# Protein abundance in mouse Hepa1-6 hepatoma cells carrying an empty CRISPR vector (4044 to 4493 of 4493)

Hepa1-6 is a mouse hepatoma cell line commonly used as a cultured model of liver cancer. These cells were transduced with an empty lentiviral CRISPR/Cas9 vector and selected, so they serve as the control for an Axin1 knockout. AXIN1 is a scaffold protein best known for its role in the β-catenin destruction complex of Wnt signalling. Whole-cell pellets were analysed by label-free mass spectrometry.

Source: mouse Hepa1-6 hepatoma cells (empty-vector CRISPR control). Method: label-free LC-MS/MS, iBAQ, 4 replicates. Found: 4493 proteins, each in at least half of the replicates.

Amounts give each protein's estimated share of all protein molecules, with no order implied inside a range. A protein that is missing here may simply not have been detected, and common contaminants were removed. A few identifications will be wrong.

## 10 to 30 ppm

1110037F02Rik
2310022B05Rik
2310035C23Rik
2310057M21Rik
2410002F23Rik
2700050L05Rik
5730508B09Rik
9830001H06Rik
Abl2
Acaca
Adrbk1
Agl
Agrn
Ahctf1
Ahcyl2
AI314180
Aif1l
Anapc2
Ankfy1
Ankrd17
Ankrd28
Anks1
Anln
Apaf1
Apobr
Arfgef1
Arfgef2
Arhgef12
Arhgef5
Armc6
Asap2
Ascc3
Atrx
Birc6
Brat1
Brd1
Btaf1
Bub1b
C77080
Ccdc22
Ccdc86
Cdc42bpb
Cdk18
Cep170
Cep170b
Cgn
Cgnl1
Chd1
Chek2
Chm
Ciz1
Clasp1
Clasp2
Clcn5
Clip1
Cluh
Cnot1
Cog3
Cog4
Cstf2t
Ctage5
Ctdspl2
Cuedc2
Cul4a
Cul4b
Cux1
Ddx10
Ddx24
Ddx50
Def6
Dhx29
Dhx30
Dhx38
Dhx8
Diap2
Dido1
Diexf
Dis3l2
Dlgap5
Dmxl1
Dnajc13
Dnajc22
Dnmt3a
Dnttip1
Dock1
Dock4
Dsp
Dtd1
E430025E21Rik
Eea1
Efr3a
Emc1
Epb4.1
Eppk1
Ercc1
Ercc6l
Erf
Etl4
Exoc4
Exoc5
Fam105b
Fam65a
Fam92a
Fbxl18
Fbxo21
Fchsd2
Fem1b
Fermt1
Flnc
Foxk2
Foxp4
Fryl
Gbf1
Gcfc2
Gfpt2
Gm17296
Golga4
Golgb1
Golim4
Gpatch1
Grlf1
Gtf3c1
Gtf3c5
Heatr5a
Heatr5b
Hectd1
Helb
Helz2
Hjurp
Hspg2
Htatsf1
Huwe1
Ifrd1
Ikbkb
Ilvbl
Inf2
Ing5
Inppl1
Ints1
Ints10
Ints7
Ints8
Ipo8
Iqsec1
Ireb2
Irf2bpl
Itpr3
Ivns1abp
Jak1
Jub
Kank2
Kdelc1
Kdelr2
Kif13b
Kif15
Kif1c
Kif20a
Kif20b
Kif21a
Kif4
Klc1
Klc2
Klc4
Kntc1
Kpna1
Lama5
Lamb3
Lamc1
Lcmt1
Leng8
Lig3
Lrp1
Lrrc16a
Lrrc8c
Ltn1
Luzp1
Lzts2
Maea
Map3k2
Map3k7
Map4k4
Mark2
Mars2
Mcc
Med14
Med23
Met
Mgat5
Mia3
Mkln1
Mprip
Mrpl41
Myo5b
Myo7a
Myo9b
N4bp2l2
Nars2
Ncapd3
Ncapg2
Ncor2
Nfx1
Nipbl
Nmt2
Nom1
Nub1
Numa1
Nup188
Ogfod1
Opa1
Opa3
Oxr1
Palld
Pan2
Papd5
Parg
Parp4
Pbrm1
Pcf11
Pcm1
Pds5a
Pgs1
Phf3
Phrf1
Pi4k2a
Pik3r4
Pip5k1a
Pkp4
Plcb1
Plekho2
Plin2
Plxna1
Plxnb2
Polr2a
Polr3b
Polrmt
Pom121
Ppp2r1b
Ppp6r1
Psme4
Ptcd1
Ptpn9
Pum1
Rab32
Rab3gap2
Rabgef1
Rad50
Rai1
Ralgapa2
Ralgapb
Ranbp10
Ranbp2
Rbbp6
Rel
Rhob
Rictor
Rnf113a2
Rnf14
Rnf149
Rnf19a
Rnf40
Rock1
Rpp38
Rps6ka1
Rptor
Rpusd2
Rrp12
Rxra
Rxrb
Safb2
Samd4b
Sap30bp
Scarb2
Scyl3
Sema6a
Serbp1
Setd1a
Sgk3
Sh3bp4
Slc12a4
Slc4a4
Smc5
Smcr8
Smek2
Smg1
Smg7
Smg8
Sorbs1
Spast
Spata5
Spats2l
Spg7
Sptan1
Srbd1
Srfbp1
Ssfa2
Stim2
Stk25
Stk4
Stxbp3a
Sun1
Svil
Taf2
Taf4a
Tanc1
Taok1
Tbc1d2b
Tlk2
Tmem201
Tmem85
Tnks1bp1
Top3b
Tpm1
Trappc11
Trim3
Trio
Triobp
Trip11
Trip12
Trmt10c
Trp53bp1
Ttc37
Ttk
Ttyh3
Tubgcp2
Tubgcp3
Uap1
Ube2q1
Ube4b
Ubr1
Ubr2
Ubr3
Ubr5
Uhrf1
Urb1
Urb2
Uros
Usp19
Usp24
Usp34
Usp48
Usp8
Usp9x
Utp20
Utrn
Uxs1
Vcpip1
Vprbp
Vps11
Vps13a
Vps51
Vwa5a
Vwa8
Wapal
Wbscr16
Wdr81
Wwp2
Xpo6
Xrn1
Ylpm1
Ythdc2
Zbtb7a
Zc3h14
Zcchc11
Zcchc6
Zfml
Zfp106
Zfp568
Zfp598
Zfp825
Zmynd8
Znfx1
Zswim8

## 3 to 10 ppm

2510003E04Rik
AA414768
Aasdhppt
Ak1
Ank3
Ankle2
Arhgef11
Arid1a
Arid1b
Atp6v0a2
Bicd2
Bod1l
Cand2
Cc2d1b
Cenpe
Chtf18
Col4a2
Crebbp
Ddx19b
Dnm1l
Dnm2
Dst
Entpd7
Ep300
Fmnl3
Frmd6
Gga3
Gm3552
Golga3
Gtf2h3
Haus6
Herc2
Hsdl1
Ino80
Iqgap3
Kidins220
Kif3c
Kin
Klhl42
Lactb
Macf1
Magi1
Map4k5
Mast4
Mdn1
Mettl3
Mgat1
Mll2
Mta3
Mto1
N4bp1
N6amt2
Nsd1
Pcnt
Pi4ka
Plec
Pole
Rai12
Rapgef6
Rbm45
Rnf213
Rpap1
Rtn4
Sipa1l3
Sirt1
Ska3
Smc6
Spred1
Sptlc1
Tcf20
Tprn
Trp53bp2
Ttf1
Ubr4
Zer1
Zzef1

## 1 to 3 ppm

Man1a2
Smarca2